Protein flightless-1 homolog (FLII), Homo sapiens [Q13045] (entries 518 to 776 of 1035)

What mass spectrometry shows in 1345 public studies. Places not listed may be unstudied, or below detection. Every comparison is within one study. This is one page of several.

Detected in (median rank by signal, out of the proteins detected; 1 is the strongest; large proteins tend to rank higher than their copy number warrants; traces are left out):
* prostate: #1400 of 4700 (2 studies, 1200 to 1600)
* UT-7 cells: #1600 of 5900 (1 study)
* epithelium overlying fibroblastic foci: #1000 of 2500 (1 study)
* BT12 cells: #990 of 2400 (1 study)
* induced neurons: #1600 of 5900 (5 studies, 1400 to 2400)
* EBC-1 cells: #1700 of 7100 (1 study)
* ABC-1 cells: #1200 of 3300 (1 study)
* cardiac organoids: #1500 of 5200 (2 studies, 1400 to 1500)
* COR-L24 cells: #1900 of 8500 (1 study)
* A431 cells: #1600 of 6200 (4 studies, 1400 to 2500)
* HepG2 cells: #1600 of 6200 (19 studies, middle half 1400 to 2300)
* kidney: #1300 of 3900 (5 studies, 810 to 2000)
* Caki-1 cells: #1100 of 2800 (2 studies, 850 to 1300)
* hESC-derived organoids: #1800 of 7200 (1 study)
* bile duct: #1400 of 4600 (1 study)
* high-grade glioma: #1400 of 4600 (1 study)
* primary hepatocytes: #1500 of 5400 (2 studies)
* T-REx-293 cells: #1800 of 7100 (2 studies, 860 to 2700)
* Capan-2 cells: #1000 of 2400 (3 studies, 820 to 1200)
* IGROV1 cells: #1500 of 5200 (1 study)
* NCI-H660 cells: #2000 of 9500 (1 study)
* iPSC-derived neurons: #1700 of 6800 (6 studies, 1200 to 2300)
* HPB-ALL cells: #1200 of 3200 (1 study)
* SNU-387 cells: #1700 of 6300 (2 studies, 1400 to 1900)
* surgical drain fluid: #860 of 1700 (1 study)
* HAP1 cells: #1800 of 7100 (11 studies, middle half 1200 to 2000)
* substantia nigra: #1500 of 5200 (1 study)
* HSB-2 cells: #1200 of 3300 (1 study)
* HMy2.C1R cells: #1900 of 7700 (1 study)
* A549-ACE2 cells (Homo sapiens with Severe acute respiratory syndrome coronavirus 2): #1600 of 5700 (3 studies, 360 to 1800)
* SNU-475 cells: #680 of 1000 (1 study)
* HEK293T cells: #1500 of 5300 (45 studies, middle half 1100 to 2100)
* kidney tubules: #1500 of 5000 (1 study)
* SK-HEP-1 cells: #1300 of 3600 (1 study)
* OMM2.5 cells: #1200 of 3400 (1 study)
* colon cancer cells: #1700 of 6100 (1 study)
* A549-ACE2 cells: #1600 of 5700 (3 studies, 400 to 1700)
* SQ20B cells: #1200 of 3200 (1 study)
* occipital artery: #1400 of 4200 (1 study)
* PL45 cells: #1100 of 2500 (1 study)
* Ramos cells: #1400 of 4500 (5 studies, 880 to 1800)
* intrahepatic cholangiocarcinoma cell lines: #1100 of 2700 (1 study)
* iPSC-derived astrocytes: #1800 of 6800 (4 studies, 1400 to 2000)
* liver metastasis: #1800 of 7000 (1 study)
* paraganglioma: #1300 of 3500 (1 study)
* HPDE cells: #1100 of 2500 (1 study)
* cortical organoids: #1500 of 4900 (3 studies, 1200 to 1600)
* circulating osteoprogenitor cells: #1200 of 2900 (1 study)
* MDA-MB-435 cells: #980 of 2000 (1 study)
* skin tumor: #1800 of 6500 (1 study)
* meninges: #1200 of 2800 (2 studies, 930 to 1400)
* CFPAC-1 cells: #1000 of 2200 (2 studies, 820 to 1200)
* PEO1 cells: #1700 of 6300 (1 study)
* lung alveoli: #910 of 1700 (1 study)
* liver: #1500 of 4800 (17 studies, middle half 1300 to 2000)
* pancreatic ductal adenocarcinoma cells: #840 of 1400 (1 study)
* thymus: #1200 of 3100 (1 study)
* LPS141 cells: #1800 of 6600 (1 study)
* H9 embryonic stem cells: #1500 of 4600 (1 study)
* intervertebral disc (Homo sapiens with Mycobacterium tuberculosis): #830 of 1400 (1 study)
* HFE145 cells: #1100 of 2400 (1 study)
* tonsil: #1300 of 3600 (2 studies, 1200 to 1500)
* JSQ-3 cells: #1300 of 3300 (1 study)
* LN-229 cells: #1200 of 2900 (1 study)
* BEAS-2B cells: #1600 of 5100 (2 studies)
* prostate cancer cells: #2000 of 8400 (2 studies, 1600 to 2500)
* MDA-MB-415 cells: #1400 of 4000 (1 study)
* RT-112 cells: #1100 of 2600 (2 studies, 550 to 1700)
* skull bone marrow: #1500 of 4300 (1 study)
* AMO-1 cells: #1400 of 3900 (2 studies, 1200 to 1700)
* CCRF-CEM cells: #1400 of 3600 (1 study)
* K562 cells: #1800 of 6200 (20 studies, middle half 1300 to 2100)
* iPS cells: #1400 of 3800 (4 studies, 1100 to 1600)
* glioblastoma tumor: #1300 of 3100 (1 study)
* thyroid gland: #1500 of 4100 (2 studies, 1200 to 1800)
* A549-ACE2 cells (Homo sapiens with Severe acute respiratory syndrome-related coronavirus): #1700 of 5700 (1 study)
* epidermal keratinocytes: #1200 of 2600 (2 studies, 840 to 1500)
* adipose-derived stem cells: #1300 of 3100 (1 study)
* pancreatic stroma: #1000 of 2000 (1 study)
* PEER cells: #1400 of 3400 (1 study)
* HGEK-16 gingival keratinocytes (Homo sapiens with Aggregatibacter aphrophilus with Aggregatibacter actinomycetemcomitans): #1300 of 3300 (1 study)
* heart: #1500 of 4200 (3 studies, 1400 to 2100)
* CD4+ CAR-T cells: #1700 of 5100 (1 study)
* drain fluid: #820 of 1200 (1 study)
* SK-N-SH cells (Homo sapiens with West Nile virus): #1300 of 3200 (1 study)
* right atrium: #1700 of 5200 (2 studies, 1500 to 1900)
* visceral adipose tissue: #1100 of 2400 (2 studies, 870 to 1400)
* Flp-In 293 cells: #2100 of 7700 (1 study)
* Caki-2 cells: #1400 of 3300 (1 study)
* HMEC-1 cells: #1400 of 3300 (1 study)
* HGEK-16 gingival keratinocytes (Homo sapiens with Aggregatibacter actinomycetemcomitans): #1400 of 3300 (1 study)
* hepatocyte-like cells: #1400 of 3300 (1 study)
* H1975 cells: #1300 of 3000 (1 study)
* OCI-AML2 cells: #1700 of 5200 (2 studies, 670 to 2800)
* skeletal muscle: #1500 of 4200 (5 studies, 1000 to 1700)
* neural stem cells: #2200 of 8400 (2 studies, 2100 to 2200)
* Burkitt lymphoma tumor: #1700 of 4900 (1 study)
* A431/CCKBR cells: #1400 of 3500 (1 study)
* KYSE-270 cells: #2200 of 8300 (1 study)
* aortic smooth muscle cells: #1700 of 5300 (1 study)
* OMM2.3 cells: #1400 of 3300 (1 study)
* lung airway cells: #930 of 1500 (1 study)
* ES-2 cells: #1700 of 4800 (1 study)
* LN-18 cells: #1200 of 2300 (1 study)
* CD8+ T cell clones: #1300 of 2800 (1 study)
* transplanted colon organoids: #1700 of 4700 (1 study)
* terminal ileum: #960 of 1500 (1 study)
* umbilical cord blood: #1200 of 2200 (1 study)
* myospheres: #1200 of 2500 (1 study)
* SK-N-SH cells (Homo sapiens with Japanese encephalitis virus): #1400 of 3200 (1 study)
* SUP-T1 cells: #1400 of 3100 (1 study)
* 22Rv1 cells: #1800 of 5100 (7 studies, 1100 to 3300)
* HEK293 cells: #2000 of 6200 (42 studies, middle half 1400 to 2600)
* ReN-derived astrocytes: #1200 of 2300 (1 study)
* myotubes: #1300 of 2500 (3 studies, 740 to 1500)
* endometrium: #1600 of 4000 (1 study)
* tumor-associated macrophages: #1700 of 4700 (2 studies, 390 to 3000)
* NCI-H2030 cells: #1900 of 5600 (2 studies, 1800 to 1900)
* bone marrow plasma cells: #1800 of 4900 (2 studies, 910 to 2600)
* ALL-SIL cells: #1400 of 3300 (1 study)
* MNT-1 cells: #1900 of 5800 (2 studies, 1500 to 2300)
* oral squamous cell carcinoma tissue: #1000 of 1700 (1 study)
* distal colon: #1000 of 1600 (1 study)
* KARPAS-45 cells: #1500 of 3400 (1 study)
* IMR-90 cells: #2200 of 7500 (1 study)
* 2102Ep cells: #1400 of 3200 (1 study)
* H1688 cells: #1200 of 2200 (1 study)
* hTERT-BJ-5ta fibroblasts: #1200 of 2300 (1 study)
* hippocampal graft (Homo sapiens with Mus musculus): #2200 of 7600 (1 study)
* appendix: #1200 of 2000 (1 study)
* pancreatic tumor stroma: #1100 of 1900 (1 study)
* proximal colon: #1000 of 1600 (1 study)
* iPSC-derived cortical neurons: #1900 of 5500 (2 studies, 970 to 2900)
* meningioma: #1200 of 2100 (1 study)
* ascending colon: #1200 of 2300 (1 study)
* 3D bone model: #1500 of 3300 (1 study)
* glomerulus: #1100 of 1900 (3 studies, 670 to 1200)
* ocular surface: #1100 of 1600 (1 study)
* CaOV3 cells: #1900 of 5000 (1 study)
* adrenal gland: #2100 of 6300 (3 studies, 1800 to 2800)
* NUGC-4 cells: #1300 of 2300 (1 study)
* HGEK-16 gingival keratinocytes (Homo sapiens with Aggregatibacter aphrophilus): #1500 of 3300 (1 study)
* HepAD38 cells: #1800 of 4400 (1 study)
* hippocampus: #1700 of 4200 (3 studies, 800 to 2200)
* fibroblastic foci: #1400 of 2700 (1 study)
* HGEK-16 gingival keratinocytes: #1500 of 3100 (1 study)
* B-ALL cells: #1100 of 1800 (1 study)
* MKL-1 cells (Homo sapiens with Merkel cell polyomavirus): #1700 of 3900 (1 study)
* MKN45 cells: #1300 of 2400 (1 study)
* HEK293T cells (Homo sapiens with Severe acute respiratory syndrome coronavirus 2): #2000 of 5200 (1 study)
* NIH:OVCAR-3 cells: #1900 of 4900 (1 study)
* SK-N-SH cells: #1600 of 3300 (1 study)
* mural thrombus: #1100 of 1700 (1 study)
* H1944 cells: #1400 of 2700 (1 study)
* stem cell-derived cardiomyocyte aggregates: #1700 of 4000 (1 study)
* PANC-1 and stellate cell co-culture: #1300 of 2200 (1 study)
* P12-ICHIKAWA cells: #1600 of 3300 (1 study)
* esophageal epithelium: #1400 of 2500 (1 study)
* temporal artery: #1800 of 4200 (1 study)
* glomeruli: #1100 of 1600 (3 studies, 380 to 1500)
* brain: #2100 of 5700 (2 studies, 1800 to 2300)
* uterine fluid: #1400 of 2400 (1 study)
* ERα-CALUX cells: #1900 of 4700 (1 study)
* HSC-6 cells: #1600 of 3200 (1 study)
* BT40 cells: #1900 of 4600 (1 study)
* SaOS-2 cells: #2100 of 5400 (2 studies, 1100 to 3000)
* cardiac microtissue: #1600 of 3300 (1 study)
* hepatocytes: #1700 of 3500 (7 studies, 1600 to 2500)
* H460 cells: #2300 of 6500 (1 study)
* HEK293A cells: #1900 of 4400 (1 study)
* hepatic progenitor cells: #1700 of 3400 (1 study)
* left atrium: #2100 of 5300 (1 study)
* SK-MEL-2 cells: #2300 of 6600 (1 study)
* RH36 cells: #1900 of 4300 (1 study)
* left ventricle: #2000 of 5000 (5 studies, 1300 to 2500)
* induced hepatocytes: #2200 of 5900 (1 study)
* tear fluid: #1600 of 3100 (4 studies, 920 to 1700)
* hematopoietic stem cells: #1700 of 3500 (1 study)
* SW48 cells: #1700 of 3400 (1 study)
* choroid plexus organoids: #2300 of 6300 (1 study)
* breast cell lines: #1400 of 2300 (1 study)
* SK-MEL-239 cells: #2000 of 4700 (1 study)
* HEL cells: #2200 of 5500 (1 study)
* epidermis of skin equivalent: #1800 of 3700 (1 study)
* soleus muscle: #2000 of 4700 (2 studies, 1900 to 2100)
* anterior lens capsule: #2200 of 5500 (1 study)
* myocardium: #1600 of 2800 (1 study)
* MUTZ-3 cells: #1900 of 4200 (1 study)
* trophectoderm-like cells: #2800 of 8600 (1 study)
* Caco-2 cells: #2200 of 5200 (5 studies, 1200 to 2800)
* hepatocyte spheroids: #1700 of 3200 (3 studies, 1200 to 1800)
* neural progenitor cells: #2400 of 6500 (4 studies, 1500 to 3100)
* KURAMOCHI cells: #2100 of 5100 (1 study)
* cerebral cortex: #2300 of 5600 (3 studies, 2100 to 3700)
* pluripotent stem cells: #2300 of 5600 (1 study)
* cerebral organoids: #2400 of 6500 (6 studies, 1800 to 4200)
* telencephalic organoids: #2300 of 5900 (1 study)
* pluripotent stem cell-derived neurons: #1900 of 4100 (1 study)
* tumor interstitial fluid: #1500 of 2200 (1 study)
* brown adipocytes: #1700 of 3100 (1 study)
* CHLA-266 cells: #1600 of 2700 (1 study)
* iPSC-derived cardiomyocyte differentiation culture: #2000 of 4400 (1 study)
* CuFi-5 cells: #1900 of 3700 (1 study)
* perirhinal cortex: #2200 of 4900 (1 study)
* melanoma tumor: #1600 of 2700 (1 study)
* SK-N-BE(2) cells: #2500 of 6600 (2 studies, 2300 to 2800)
* SCC-25 cells: #1800 of 3300 (1 study)
* HEK293 Flp-In cells: #2900 of 8400 (1 study)
* premotor cortex: #1900 of 3700 (1 study)
* A2780 cells: #2700 of 7300 (3 studies, 2400 to 3000)
* differentiated neurons: #1800 of 3200 (1 study)
* iPSC-derived dopaminergic neurons: #3000 of 8800 (1 study)
* chronic lymphocytic leukemia cells: #2000 of 3800 (3 studies, 940 to 2200)
* brainstem organoids: #1700 of 3000 (1 study)
* SF188 cells: #1700 of 2800 (1 study)
* BxPC-3 cells: #1900 of 3300 (3 studies, 1200 to 1900)
* colorectal adenoma: #2300 of 5200 (2 studies, 1800 to 2900)
* HCC1937 cells: #2100 of 4100 (1 study)
* subcutaneous adipose tissue: #2100 of 3900 (2 studies, 1500 to 2700)
* Mast97 cells: #3100 of 8700 (1 study)
* exocrine pancreas parenchyma: #1600 of 2500 (1 study)
* olfactory mucosa: #1900 of 3300 (1 study)
* aortic valve: #2100 of 3800 (1 study)
* QBI-293 cells: #2800 of 7000 (1 study)
* anus: #1700 of 2600 (1 study)
* RD cells (Homo sapiens with Enterovirus A71): #1700 of 2600 (1 study)
* Purkinje cells: #2000 of 3400 (1 study)
* OCI cells: #1800 of 2900 (1 study)
* Ewing sarcoma cells: #2900 of 7300 (1 study)
* HCT-15 cells: #2600 of 5900 (2 studies, 1300 to 3900)
* OVSAHO cells: #2400 of 5000 (1 study)
* WaGa cells (Homo sapiens with Merkel cell polyomavirus): #2200 of 4200 (1 study)
* MAST109 cells: #3300 of 8700 (1 study)
* blood: #2000 of 3400 (1 study)
* entorhinal cortex: #2400 of 4800 (1 study)
* temporal cortex: #2400 of 4800 (2 studies, 2400 to 2500)
* cultured adipocytes: #2700 of 6000 (1 study)
* kidney organoids: #2200 of 3800 (2 studies, 2200 to 2300)
* KCNR cells: #3400 of 8700 (1 study)
* PeTa cells: #2200 of 3700 (1 study)
* OV231 cells: #3100 of 7200 (1 study)
* stratum corneum: #2200 of 3500 (1 study)
* SK-N-BE(2) cells (Homo sapiens with Human alphaherpesvirus 3): #2800 of 5600 (1 study)
* VL-17A cells: #3000 of 6100 (1 study)
* Huh7 xenograft tumor (Homo sapiens with Mus musculus): #2500 of 4400 (1 study)
* Merkel cell carcinoma xenograft tumor (Homo sapiens with Mus musculus): #3900 of 11000 (1 study)
* Expi293F cells: #2200 of 3400 (1 study)
* adipocytes: #2100 of 3000 (1 study)
* brainstem: #2400 of 4000 (1 study)
* differentiated neural progenitor cells: #3000 of 5900 (1 study)
* BE(2)-C cells: #3400 of 7400 (1 study)
* imBMEP-A cells: #2300 of 3500 (1 study)
* teratoma: #2300 of 3400 (1 study)
* brain organoids (Homo sapiens with Oropouche virus): #2900 of 5200 (1 study)
* dentate gyrus: #2800 of 4900 (1 study)
* parietal cortex: #2400 of 3700 (1 study)
* QH cells: #2400 of 3500 (1 study)
* stem cell-derived islets: #2800 of 4700 (1 study)
* patient-derived glioblastoma cells: #2600 of 4100 (1 study)